Plasmodium falciparum PF3D7_1105100, Histone H2B

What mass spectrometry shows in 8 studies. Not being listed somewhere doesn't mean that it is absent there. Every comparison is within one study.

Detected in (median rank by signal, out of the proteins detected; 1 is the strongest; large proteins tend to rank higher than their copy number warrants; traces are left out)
* cultured cells (Plasmodium falciparum with Homo sapiens) | rank 2 of 2500 (1 study)
* gametocytes | rank 3 of 4300 (1 study)
* cultured cells | rank 9 of 3500 (3 studies, 8 to 19)
* asexual blood stage (Plasmodium falciparum with Homo sapiens) | rank 28 of 5900 (1 study)
* stage V gametocytes | rank 240 of 2300 (1 study)

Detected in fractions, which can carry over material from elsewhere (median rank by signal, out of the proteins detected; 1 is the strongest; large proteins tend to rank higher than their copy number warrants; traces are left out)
* gametocytes, 45-60% sucrose fraction | rank 85 of 1700 (1 study)
* gametocytes, 35-45% sucrose fraction | rank 160 of 1700 (1 study)
* gametocytes, 25-35% sucrose fraction | rank 200 of 1600 (1 study)

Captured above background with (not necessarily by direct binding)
* PF3D7_1451200-GFP pull-down vs control beads [GFP-trap pull-downs from nuclear extract of mixed-stage asexual Plasmodium falciparum 3D7 parasites]: 2.1x (n=4)
* H3K4me2 peptide vs unmodified peptide [histone H3 tail peptide pull-downs from nuclear extract of mixed-stage asexual Plasmodium falciparum 3D7 parasites]: 2.7x (n=6)